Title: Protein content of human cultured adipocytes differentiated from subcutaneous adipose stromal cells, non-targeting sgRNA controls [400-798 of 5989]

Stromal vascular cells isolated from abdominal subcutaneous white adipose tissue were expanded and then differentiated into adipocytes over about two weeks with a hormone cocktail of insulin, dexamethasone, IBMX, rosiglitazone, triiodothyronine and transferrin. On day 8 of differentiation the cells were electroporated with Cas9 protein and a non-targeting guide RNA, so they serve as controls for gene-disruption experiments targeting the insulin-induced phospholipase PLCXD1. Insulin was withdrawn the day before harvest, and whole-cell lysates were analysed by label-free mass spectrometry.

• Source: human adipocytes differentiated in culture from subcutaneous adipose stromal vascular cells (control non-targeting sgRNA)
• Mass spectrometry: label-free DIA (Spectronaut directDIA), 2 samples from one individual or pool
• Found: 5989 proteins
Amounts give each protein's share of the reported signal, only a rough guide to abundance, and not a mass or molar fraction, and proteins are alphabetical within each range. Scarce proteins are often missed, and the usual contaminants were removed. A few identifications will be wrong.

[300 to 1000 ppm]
• Putative protein-lysine deacylase ABHD14B (ABHD14B) [Q96IU4]
• ATP-citrate synthase (ACLY) [P53396]
• Aconitate hydratase, mitochondrial (ACO2) [Q99798]
• Lysosomal acid phosphatase (ACP2) [P11117]
• Actin-related protein 2 (ACTR2) [P61160]
• Adenosylhomocysteinase (AHCY) [P23526]
• Aldo-keto reductase family 1 member A1 (AKR1A1) [P14550]
• Aminopeptidase N (ANPEP) [P15144]
• AP-1 complex subunit beta-1 (AP1B1) [Q10567]
• AP-2 complex subunit mu (AP2M1) [Q96CW1]
• AP-3 complex subunit beta-1 (AP3B1) [O00203]
• Coatomer subunit delta (ARCN1) [P48444]
• Actin-related protein 2/3 complex subunit 4 (ARPC4) [P59998]
• Sodium/potassium-transporting ATPase subunit alpha-1 (ATP1A1) [P05023]
• Sodium/potassium-transporting ATPase subunit beta-3 (ATP1B3) [P54709]
• Plasma membrane calcium-transporting ATPase 4 (ATP2B4) [P23634]
• ATP synthase F(1) complex subunit delta, mitochondrial (ATP5F1D) [P30049]
• ATP synthase peripheral stalk subunit d, mitochondrial (ATP5PD) [O75947]
• V-type proton ATPase subunit B, brain isoform (ATP6V1B2) [P21281]
• Barrier-to-autointegration factor (BANF1) [O75531]
• Basigin (BSG) [P35613]
• Calretinin (CALB2) [P22676]
• Catalase (CAT) [P04040]
• T-complex protein 1 subunit beta (CCT2) [P78371]
• T-complex protein 1 subunit eta (CCT7) [Q99832]
• Cell division control protein 42 homolog (CDC42) [P60953]
• Cofilin-2 (CFL2) [Q9Y281]
• Cytoskeleton-associated protein 4 (CKAP4) [Q07065]
• Chloride intracellular channel protein 1 (CLIC1) [O00299]
• Collagen alpha-1(XV) chain (COL15A1) [P39059]
• Collagen alpha-1(I) chain (COL1A1) [P02452]
• Collagen alpha-1(IV) chain (COL4A1) [P02462]
• Collagen alpha-1(VIII) chain (COL8A1) [P27658]
• Coatomer subunit alpha (COPA) [P53621]
• Coatomer subunit beta (COPB1) [P53618]
• Coatomer subunit gamma-1 (COPG1) [Q9Y678]
• Coronin-1B (CORO1B) [Q9BR76]
• Exportin-2 (CSE1L) [P55060]
• Dipeptidyl peptidase 1 (CTSC) [P53634]
• Procathepsin L (CTSL) [P07711]
• Cathepsin Z (CTSZ) [Q9UBR2]
• Plasma membrane ascorbate-dependent reductase CYBRD1 (CYBRD1) [Q53TN4]
• Cytochrome c1, heme protein, mitochondrial (CYC1) [P08574]
• Aspartate--tRNA ligase, cytoplasmic (DARS1) [P14868]
• Dehydrogenase/reductase SDR family member 7 (DHRS7) [Q9Y394]
• Dihydrolipoyl dehydrogenase, mitochondrial (DLD) [P09622]
• DnaJ homolog subfamily C member 11 (DNAJC11) [Q9NVH1]
• Dynamin-1-like protein (DNM1L) [O00429]
• Dolichol-phosphate mannosyltransferase subunit 1 (DPM1) [O60762]
• Destrin (DSTN) [P60981]
• Enoyl-CoA delta isomerase 1, mitochondrial (ECI1) [P42126]
• Elongation factor 1-beta (EEF1B2) [P24534]
• Eukaryotic translation initiation factor 3 subunit A (EIF3A) [Q14152]
• Eukaryotic translation initiation factor 3 subunit B (EIF3B) [P55884]
• Eukaryotic translation initiation factor 3 subunit E (EIF3E) [P60228]
• Elongin-B (ELOB) [Q15370]
• Very long chain fatty acid elongase 5 (ELOVL5) [Q9NYP7]
• Actin-related protein 2/3 complex subunit 1A (ENSG00000284292) [A0A1W2PNV4]
• Endoplasmic reticulum aminopeptidase 1 (ERAP1) [Q9NZ08]
• S-formylglutathione hydrolase (ESD) [P10768]
• Extended synaptotagmin-1 (ESYT1) [Q9BSJ8]
• rRNA 2'-O-methyltransferase fibrillarin (FBL) [P22087]
• Peptidyl-prolyl cis-trans isomerase FKBP2 (FKBP2) [P26885]
• Peptidyl-prolyl cis-trans isomerase FKBP3 (FKBP3) [Q00688]
• Fibronectin (FN1) [P02751]
• Ras GTPase-activating protein-binding protein 1 (G3BP1) [Q13283]
• Glycosyltransferase 8 domain-containing protein 2 (GLT8D2) [Q9H1C3]
• Glucose-6-phosphate isomerase (GPI) [P06744]
• Glyoxylate reductase/hydroxypyruvate reductase (GRHPR) [Q9UBQ7]
• Progranulin (GRN) [P28799]
• Eukaryotic peptide chain release factor GTP-binding subunit ERF3A (GSPT1) [P15170]
• Glutathione S-transferase Mu 2 (GSTM2) [P28161]
• Glycogenin-1 (GYG1) [P46976]
• Glycogen [starch] synthase, muscle (GYS1) [P13807]
• Heterogeneous nuclear ribonucleoproteins C1/C2 (HNRNPC) [P07910]
• Heterogeneous nuclear ribonucleoprotein H (HNRNPH1) [P31943]
• 11-beta-hydroxysteroid dehydrogenase 1 (HSD11B1) [P28845]
• Isoleucine--tRNA ligase, cytoplasmic (IARS1) [P41252]
• Inhibitor of nuclear factor kappa-B kinase-interacting protein (IKBIP) [Q70UQ0]
• 2-hydroxyacyl-CoA lyase 2 (ILVBL) [A1L0T0]
• Inosine-5'-monophosphate dehydrogenase 2 (IMPDH2) [P12268]
• Integrin alpha-5 (ITGA5) [P08648]
• Cytosol aminopeptidase (LAP3) [P28838]
• Lysosomal acid lipase/cholesteryl ester hydrolase (LIPA) [P38571]
• Hormone-sensitive lipase (LIPE) [Q05469]
• Lanosterol synthase (LSS) [P48449]
• C-type mannose receptor 2 (MRC2) [Q9UBG0]
• Myotrophin (MTPN) [P58546]
• Asparagine--tRNA ligase, cytoplasmic (NARS1) [O43776]
• Neurocalcin-delta (NCALD) [P61601]
• Nucleolin (NCL) [P19338]
• NADH dehydrogenase [ubiquinone] 1 alpha subcomplex subunit 7 (NDUFA7) [O95182]
• NADH dehydrogenase [ubiquinone] 1 alpha subcomplex subunit 9, mitochondrial (NDUFA9) [Q16795]
• NADH dehydrogenase [ubiquinone] flavoprotein 1, mitochondrial (NDUFV1) [P49821]
• Sialidase-1 (NEU1) [Q99519]
• Omega-amidase NIT2 (NIT2) [Q9NQR4]
• Nicotinamide N-methyltransferase (NNMT) [P40261]
• BOS complex subunit NOMO3 (NOMO3/NOMO2) [P69849]
• Prolyl 4-hydroxylase subunit alpha-1 (P4HA1) [P13674]
• Platelet-activating factor acetylhydrolase IB subunit beta (PAFAH1B1) [P43034]
• Phosphatidylethanolamine-binding protein 1 (PEBP1) [P30086]
• PEDS1-UBE2V1 readthrough, UBC core domain-containing protein (PEDS1-UBE2V1) [I3L0A0]
• Phosphoglycerate kinase 1 (PGK1) [P00558]
• Tissue-type plasminogen activator (PLAT) [P00750]
• 5'-3' exonuclease PLD3 (PLD3) [Q8IV08]
• Plectin (PLEC) [Q15149]
• POTE ankyrin domain family member J (POTEJ) [P0CG39]
• Serine/threonine-protein phosphatase PP1-alpha catalytic subunit (PPP1CA) [P62136]
• Prolyl endopeptidase (PREP) [P48147]
• DNA-dependent protein kinase catalytic subunit (PRKDC) [P78527]
• Proteasome subunit alpha type-5 (PSMA5) [P28066]
• 26S proteasome regulatory subunit 4 (PSMC1) [P62191]
• 26S proteasome non-ATPase regulatory subunit 13 (PSMD13) [Q9UNM6]
• 26S proteasome non-ATPase regulatory subunit 7 (PSMD7) [P51665]
• Phosphoserine phosphatase (PSPH) [P78330]
• Glutamine--tRNA ligase (QARS1) [P47897]
• Nicotinate-nucleotide pyrophosphorylase [carboxylating] (QPRT) [Q15274]
• Ras-related protein Rab-7a (RAB7A) [P51149]
• UV excision repair protein RAD23 homolog A (RAD23A) [P54725]
• Ras-related protein Ral-A (RALA) [P11233]
• Protein RER1 (RER1) [O15258]
• Large ribosomal subunit protein uL16 (RPL10) [P27635]
• Large ribosomal subunit protein eL18 (RPL18) [Q07020]
• Large ribosomal subunit protein eL21 (RPL21) [P46778]
• Large ribosomal subunit protein eL22 (RPL22) [P35268]
• Large ribosomal subunit protein uL23 (RPL23A) [P62750]
• Large ribosomal subunit protein uL3 (RPL3) [P39023]
• Large ribosomal subunit protein eL33 (RPL35A) [P18077]
• Large ribosomal subunit protein uL30 (RPL7) [P18124]
• Large ribosomal subunit protein uL2 (RPL8) [P62917]
• Ribosomal protein eS27-like (RPS27L) [Q71UM5]
• Small ribosomal subunit protein eS8 (RPS8) [P62241]
• Protein S100-A11 (S100A11) [P31949]
• Stearoyl-CoA desaturase (SCD) [O00767]
• Succinate dehydrogenase cytochrome b560 subunit, mitochondrial (SDHC) [Q99643]
• Succinate dehydrogenase [ubiquinone] cytochrome b small subunit, mitochondrial (SDHD) [O14521]
• Vesicle-trafficking protein SEC22b (SEC22B) [O75396]
• Protein transport protein Sec31A (SEC31A) [O94979]
• Septin-9 (SEPTIN9) [Q9UHD8]
• Sideroflexin-1 (SFXN1) [Q9H9B4]
• Sideroflexin-3 (SFXN3) [Q9BWM7]
• N-sulphoglucosamine sulphohydrolase (SGSH) [P51688]
• Endophilin-A2 (SH3GL1) [Q99961]
• Mitochondrial 2-oxoglutarate/malate carrier protein (SLC25A11) [Q02978]
• U2 small nuclear ribonucleoprotein A' (SNRPA1) [P09661]
• Sorting nexin-18 (SNX18) [Q96RF0]
• Sorting nexin-3 (SNX3) [O60493]
• Spermidine synthase (SRM) [P19623]
• Syntaxin-binding protein 1 (STXBP1) [P61764]
• Succinate--CoA ligase [GDP-forming] subunit beta, mitochondrial (SUCLG2) [Q96I99]
• Synaptophysin-like protein 1 (SYPL1) [Q16563]
• Very-long-chain enoyl-CoA reductase (TECR) [Q9NZ01]
• Transmembrane emp24 domain-containing protein 10 (TMED10) [P49755]
• Thymosin beta-10 (TMSB10) [P63313]
• Mitochondrial import receptor subunit TOM22 homolog (TOMM22) [Q9NS69]
• Cdc42-interacting protein 4 (TRIP10) [Q15642]
• Twinfilin-2 (TWF2) [Q6IBS0]
• Ubiquitin-conjugating enzyme E2 L3 (UBE2L3) [P68036]
• Cytochrome b-c1 complex subunit 1, mitochondrial (UQCRC1) [P31930]
• Cytochrome b-c1 complex subunit 2, mitochondrial (UQCRC2) [P22695]
• Cytochrome b-c1 complex subunit Rieske, mitochondrial (UQCRFS1) [P47985]
• X-ray repair cross-complementing protein 5 (XRCC5) [P13010]
• Y-box-binding protein 3 (YBX3) [P16989]

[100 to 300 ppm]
• ATP-binding cassette sub-family E member 1 (ABCE1) [P61221]
• Lysophosphatidylserine lipase ABHD12 (ABHD12) [Q8N2K0]
• 3-ketoacyl-CoA thiolase, peroxisomal (ACAA1) [P09110]
• Acetyl-CoA acetyltransferase, cytosolic (ACAT2) [Q9BWD1]
• Cytoplasmic aconitate hydratase (ACO1) [P21399]
• Acyl-coenzyme A thioesterase 13 (ACOT13) [Q9NPJ3]
• Actin, aortic smooth muscle (ACTA2) [P62736]
• Actin-related protein 3 (ACTR3) [P61158]
• Aminoacylase-1 (ACY1) [Q03154]
• Acireductone dioxygenase (ADI1) [Q9BV57]
• Acylglycerol kinase, mitochondrial (AGK) [Q53H12]
• Aminoacyl tRNA synthase complex-interacting multifunctional protein 2 (AIMP2) [Q13155]
• 4-trimethylaminobutyraldehyde dehydrogenase (ALDH9A1) [P49189]
• Annexin A11 (ANXA11) [P50995]
• AP-2 complex subunit alpha-2 (AP2A2) [O94973]
• Isoform of P63010, AP complex subunit beta (AP2B1) [A0A087X253]
• Apolipoprotein D (APOD) [P05090]
• PRA1 family protein 3 (ARL6IP5) [O75915]
• Acid ceramidase (ASAH1) [Q13510]
• Asparagine synthetase [glutamine-hydrolyzing] (ASNS) [P08243]
• Atlastin-3 (ATL3) [Q6DD88]
• V-type proton ATPase catalytic subunit A (ATP6V1A) [P38606]
• Isoform of P61769, Beta-2-microglobulin (B2M) [H0YLF3]
• Apoptosis regulator BAX (BAX) [Q07812]
• B-cell receptor-associated protein 29 (BCAP29) [Q9UHQ4]
• Bcl-2-like protein 13 (BCL2L13) [Q9BXK5]
• Serine hydrolase BPHL (BPHL) [Q86WA6]
• ADP-ribosyl cyclase/cyclic ADP-ribose hydrolase 2 (BST1) [Q10588]
• UPF0696 protein C11orf68 (C11orf68) [Q9H3H3]
• Calcium-binding protein 39 (CAB39) [Q9Y376]
• Calcium/calmodulin-dependent protein kinase type II subunit delta (CAMK2D) [Q13557]
• Adenylyl cyclase-associated protein 1 (CAP1) [Q01518]
• Caspase-7 (CASP7) [P55210]
• Carbonyl reductase [NADPH] 1 (CBR1) [P16152]
• Carbonyl reductase [NADPH] 3 (CBR3) [O75828]
• Coiled-coil domain-containing protein 80 (CCDC80) [Q76M96]
• Creatine kinase S-type, mitochondrial (CKMT2) [P17540]
• Carboxymethylenebutenolidase homolog (CMBL) [Q96DG6]
• Bifunctional coenzyme A synthase (COASY) [Q13057]
• Collagen alpha-1(XVIII) chain (COL18A1) [P39060]
• Collagen alpha-2(I) chain (COL1A2) [P08123]
• COMM domain-containing protein 8 (COMMD8) [Q9NX08]
• Coatomer subunit beta' (COPB2) [P35606]
• Coatomer subunit epsilon (COPE) [O14579]
• COP9 signalosome complex subunit 3 (COPS3) [Q9UNS2]
• Cytochrome c oxidase subunit 5B, mitochondrial (COX5B) [P10606]
• Carboxypeptidase M (CPM) [P14384]
• Protein CREG1 (CREG1) [O75629]
• Quinone oxidoreductase (CRYZ) [Q08257]
• Protein CutA (CUTA) [O60888]
• Disheveled-associated activator of morphogenesis 2 (DAAM2) [Q86T65]
• Dynactin subunit 1 (DCTN1) [Q14203]
• Dynactin subunit 2 (DCTN2) [Q13561]
• L-xylulose reductase (DCXR) [Q7Z4W1]
• Discoidin domain-containing receptor 2 (DDR2) [Q16832]
• Probable ATP-dependent RNA helicase DDX17 (DDX17) [Q92841]
• 7-dehydrocholesterol reductase (DHCR7) [Q9UBM7]
• Protein diaphanous homolog 2 (DIAPH2) [O60879]
• Deoxyribonuclease-2-alpha (DNASE2) [O00115]
• Dipeptidyl peptidase 4 (DPP4) [P27487]
• Thymidylate kinase (DTYMK) [P23919]
• Deoxyuridine 5'-triphosphate nucleotidohydrolase, mitochondrial (DUT) [P33316]
• Cytoplasmic dynein 1 intermediate chain 2 (DYNC1I2) [Q13409]
• 3-beta-hydroxysteroid-Delta(8),Delta(7)-isomerase (EBP) [Q15125]
• Eukaryotic translation initiation factor 2 subunit 3 (EIF2S3) [P41091]
• Eukaryotic translation initiation factor 3 subunit H (EIF3H) [O15372]
• Eukaryotic translation initiation factor 3 subunit L (EIF3L) [Q9Y262]
• Eukaryotic translation initiation factor 4E (EIF4E) [P06730]
• EMILIN-1 (EMILIN1) [Q9Y6C2]
• Eukaryotic peptide chain release factor subunit 1 (ETF1) [P62495]
• Electron transfer flavoprotein subunit beta (ETFB) [P38117]
• FAS-associated factor 2 (FAF2) [Q96CS3]
• Oxaloacetate tautomerase FAHD1, mitochondrial (FAHD1) [Q6P587]
• Constitutive coactivator of PPAR-gamma-like protein 1 (FAM120A) [Q9NZB2]
• Protein FAM98A (FAM98A) [Q8NCA5]
• Phenylalanine--tRNA ligase alpha subunit (FARSA) [Q9Y285]
• Ferredoxin-2, mitochondrial (FDX2) [Q6P4F2]
• Peptidyl-prolyl cis-trans isomerase FKBP11 (FKBP11) [Q9NYL4]
• Filamin-A (FLNA) [P21333]
• Filamin-C (FLNC) [Q14315]
• Flotillin-1 (FLOT1) [O75955]
• Fascin (FSCN1) [Q16658]
• Ferritin light chain (FTL) [P02792]
• Galactokinase (GALK1) [P51570]
• Glycine--tRNA ligase (GARS1) [P41250]
• Stalled ribosome sensor GCN1 (GCN1) [Q92616]
• GRB10-interacting GYF protein 2 (GIGYF2) [Q6Y7W6]
• Glutaredoxin-related protein 5, mitochondrial (GLRX5) [Q86SX6]
• Ganglioside GM2 activator (GM2A) [P17900]
• Guanine nucleotide-binding protein subunit alpha-13 (GNA13) [Q14344]
• Glycerol-3-phosphate dehydrogenase, mitochondrial (GPD2) [P43304]
• Glutathione S-transferase kappa 1 (GSTK1) [Q9Y2Q3]
• Guanylate kinase (GUK1) [Q16774]
• Beta-glucuronidase (GUSB) [P08236]
• Histone H1.4 (H1-4) [P10412]
• Vigilin (HDLBP) [Q00341]
• Hexokinase-1 (HK1) [P19367]
• Isoform of P52789, Hexokinase (HK2) [E9PB90]
• Non-histone chromosomal protein HMG-17 (HMGN2) [P05204]
• Histamine N-methyltransferase (HNMT) [P50135]
• Heat shock protein beta-1 (HSPB1) [P04792]
• 60 kDa heat shock protein, mitochondrial (HSPD1) [P10809]
• Isoleucine--tRNA ligase, mitochondrial (IARS2) [Q9NSE4]
• Alpha-L-iduronidase (IDUA) [P35475]
• Interferon-induced transmembrane protein 3 (IFITM3) [Q01628]
• Importin-7 (IPO7) [O95373]
• Isochorismatase domain-containing protein 1 (ISOC1) [Q96CN7]
• Isochorismatase domain-containing protein 2 (ISOC2) [Q96AB3]
• Integrin alpha-1 (ITGA1) [P56199]
• Kinesin-1 heavy chain (KIF5B) [P33176]
• Importin subunit beta-1 (KPNB1) [Q14974]
• GTPase KRas (KRAS) [P01116]
• Serine beta-lactamase-like protein LACTB, mitochondrial (LACTB) [P83111]
• Ragulator complex protein LAMTOR4 (LAMTOR4) [Q0VGL1]
• Lamin-B2 (LMNB2) [Q03252]
• Lipoma-preferred partner (LPP) [Q93052]
• Alpha-2-macroglobulin receptor-associated protein (LRPAP1) [P30533]
• Leukotriene A-4 hydrolase (LTA4H) [P09960]
• Lysophospholipase-like protein 1 (LYPLAL1) [Q5VWZ2]
• Core histone macro-H2A.1 (MACROH2A1) [O75367]
• Dolichyl-diphosphooligosaccharide--protein glycosyltransferase subunit MAGT1 (MAGT1) [Q9H0U3]
• Methylcrotonoyl-CoA carboxylase subunit alpha, mitochondrial (MCCC1) [Q96RQ3]
• Multiple coagulation factor deficiency protein 2 (MCFD2) [Q8NI22]
• Matrix metalloproteinase-14 (MMP14) [P50281]
• Motile sperm domain-containing protein 2 (MOSPD2) [Q8NHP6]
• 3-mercaptopyruvate sulfurtransferase (MPST) [P25325]
• Large ribosomal subunit protein mL62 (MRPL58) [Q14197]
• Protein misato homolog 1 (MSTO1) [Q9BUK6]
• NADH-ubiquinone oxidoreductase chain 5 (MT-ND5) [P03915]
• Myeloid-derived growth factor (MYDGF) [Q969H8]
• MYG1 exonuclease (MYG1) [Q9HB07]
• Myosin light polypeptide 6 (MYL6) [P60660]
• Myosin regulatory light polypeptide 9 (MYL9) [P24844]
• Unconventional myosin-Ic (MYO1C) [O00159]
• Nicotinamide phosphoribosyltransferase (NAMPT) [P43490]
• Protein NDRG1 (NDRG1) [Q92597]
• NADH dehydrogenase [ubiquinone] 1 alpha subcomplex subunit 13 (NDUFA13) [Q9P0J0]
• NADH dehydrogenase [ubiquinone] 1 alpha subcomplex subunit 8 (NDUFA8) [P51970]
• Acyl carrier protein, mitochondrial (NDUFAB1) [O14561]
• NADH dehydrogenase [ubiquinone] 1 beta subcomplex subunit 9 (NDUFB9) [Q9Y6M9]
• Protein NipSnap homolog 2 (NIPSNAP2) [O75323]
• NPC intracellular cholesterol transporter 1 (NPC1) [O15118]
• Nuclear protein localization protein 4 homolog (NPLOC4) [Q8TAT6]
• Nucleophosmin (NPM1) [P06748]
• Sterol-4-alpha-carboxylate 3-dehydrogenase, decarboxylating (NSDHL) [Q15738]
• Vesicle-fusing ATPase (NSF) [P46459]
• Cytosolic Fe-S cluster assembly factor NUBP2 (NUBP2) [Q9Y5Y2]
• Nucleobindin-2 (NUCB2) [P80303]
• Cleavage and polyadenylation specificity factor subunit 5 (NUDT21) [O43809]
• Dynamin-like GTPase OPA1, mitochondrial (OPA1) [O60313]
• 5-oxoprolinase (OPLAH) [O14841]
• Pre-B-cell leukemia transcription factor-interacting protein 1 (PBXIP1) [Q96AQ6]
• Protein-L-isoaspartate(D-aspartate) O-methyltransferase (PCMT1) [P22061]
• Procollagen C-endopeptidase enhancer 1 (PCOLCE) [Q15113]
• Programmed cell death protein 6 (PDCD6) [O75340]
• Protein disulfide-isomerase A5 (PDIA5) [Q14554]
• Glycerol-3-phosphate phosphatase (PGP) [A6NDG6]
• 14 kDa phosphohistidine phosphatase (PHPT1) [Q9NRX4]
• GPI-anchor transamidase component PIGS (PIGS) [Q96S52]
• Multifunctional procollagen lysine hydroxylase and glycosyltransferase LH3 (PLOD3) [O60568]
• Pyridoxal phosphate homeostasis protein (PLPBP) [O94903]
• GDP-fucose protein O-fucosyltransferase 2 (POFUT2) [Q9Y2G5]
• Inorganic pyrophosphatase (PPA1) [Q15181]
• Protein phosphatase 1 regulatory subunit 7 (PPP1R7) [Q15435]
• Serine/threonine-protein phosphatase 2A catalytic subunit beta isoform (PPP2CB/PPP2CA) [P62714]
• Lysosomal Pro-X carboxypeptidase (PRCP) [P42785]
• Thioredoxin-dependent peroxide reductase, mitochondrial (PRDX3) [P30048]
• 5'-AMP-activated protein kinase catalytic subunit alpha-1 (PRKAA1) [Q13131]
• Pre-mRNA-processing-splicing factor 8 (PRPF8) [Q6P2Q9]
• Proteasome subunit alpha type-6 (PSMA6) [P60900]
• Proteasome subunit alpha type-7 (PSMA7) [O14818]
• 26S proteasome regulatory subunit 6B (PSMC4) [P43686]
• Parathymosin (PTMS) [P20962]
• Ras-related protein Rab-18 (RAB18) [Q9NP72]
• Histone-binding protein RBBP4 (RBBP4) [Q09028]
• RNA-binding protein 4 (RBM4) [Q9BWF3]
• Regulator of microtubule dynamics protein 1 (RMDN1) [Q96DB5]
• Large ribosomal subunit protein uL13 (RPL13A) [P40429]
• Large ribosomal subunit protein eL30 (RPL30) [P62888]
• Large ribosomal subunit protein eL32 (RPL32) [P62910]
• Large ribosomal subunit protein eL34 (RPL34) [P49207]
• Large ribosomal subunit protein uL18 (RPL5) [P46777]
• Large ribosomal subunit protein eL8 (RPL7A) [P62424]
• Small ribosomal subunit protein uS9 (RPS16) [P62249]
• Small ribosomal subunit protein eS21 (RPS21) [P63220]
• Small ribosomal subunit protein eS1 (RPS3A) [P61247]
• Ras-related GTP-binding protein A (RRAGA) [Q7L523]
• Sterol carrier protein 2 (SCP2) [P22307]
• Succinate dehydrogenase [ubiquinone] iron-sulfur subunit, mitochondrial (SDHB) [P21912]
• Signal peptidase complex catalytic subunit SEC11A (SEC11A) [P67812]
• SEC23-interacting protein (SEC23IP) [Q9Y6Y8]
• Septin-7 (SEPTIN7) [Q16181]
• Splicing factor, proline- and glutamine-rich (SFPQ) [P23246]
• S-phase kinase-associated protein 1 (SKP1) [P63208]
• Neutral amino acid transporter B(0) (SLC1A5) [Q15758]
• Tricarboxylate transport protein, mitochondrial (SLC25A1) [P53007]
• Mitochondrial dicarboxylate carrier (SLC25A10) [Q9UBX3]
• Mitochondrial adenyl nucleotide antiporter SLC25A24 (SLC25A24) [Q6NUK1]
• Long-chain fatty acid transport protein 1 (SLC27A1) [Q6PCB7]
• Long-chain fatty acid transport protein 3 (SLC27A3) [Q5K4L6]
• Amino acid transporter heavy chain SLC3A2 (SLC3A2) [P08195]
• SRA stem-loop-interacting RNA-binding protein, mitochondrial (SLIRP) [Q9GZT3]
• U1 small nuclear ribonucleoprotein A (SNRPA) [P09012]
• Putative small nuclear ribonucleoprotein G-like protein 15 (SNRPGP15/SNRPG) [A8MWD9]
• Beta-2-syntrophin (SNTB2) [Q13425]
• Sorting nexin-1 (SNX1) [Q13596]
• Signal peptide peptidase-like 2A (SPPL2A) [Q8TCT8]
• Serine/arginine-rich splicing factor 7 (SRSF7) [Q16629]
• Lupus La protein (SSB) [P05455]
• Signal transducer and activator of transcription 1-alpha/beta (STAT1) [P42224]
• Signal transducer and activator of transcription 3 (STAT3) [P40763]
• Stathmin (STMN1) [P16949]
• Stomatin (STOM) [P27105]
• Heterogeneous nuclear ribonucleoprotein Q (SYNCRIP) [O60506]
• Translational activator of cytochrome c oxidase 1 (TACO1) [Q9BSH4]
• Transcription elongation factor, mitochondrial (TEFM) [Q96QE5]
• Transferrin receptor protein 1 (TFRC) [P02786]
• Transmembrane 9 superfamily member 2 (TM9SF2) [Q99805]
• Transmembrane protein 33 (TMEM33) [P57088]
• Protein disulfide-isomerase TMX3 (TMX3) [Q96JJ7]
• Tumor protein D54 (TPD52L2) [O43399]
• Tetraspanin-3 (TSPAN3) [O60637]
• Translocator protein (TSPO) [P30536]
• Tubulin beta-3 chain (TUBB3) [Q13509]
• Tubulin gamma-1 chain (TUBG1) [P23258]
• Thioredoxin reductase 1, cytoplasmic (TXNRD1) [Q16881]
• Ubiquitin-like modifier-activating enzyme 1 (UBA1) [P22314]
• SUMO-conjugating enzyme UBC9 (UBE2I) [P63279]
• UBX domain-containing protein 1 (UBXN1) [Q04323]
• Ubiquitin recognition factor in ER-associated degradation protein 1 (UFD1) [Q92890]
• UDP-glucose:glycoprotein glucosyltransferase 1 (UGGT1) [Q9NYU2]
• General vesicular transport factor p115 (USO1) [O60763]
• Non-selective voltage-gated ion channel VDAC3 (VDAC3) [Q9Y277]
• Vacuolar protein sorting-associated protein 26A (VPS26A) [O75436]
• Exportin-1 (XPO1) [O14980]
• 14-3-3 protein theta (YWHAQ) [P27348]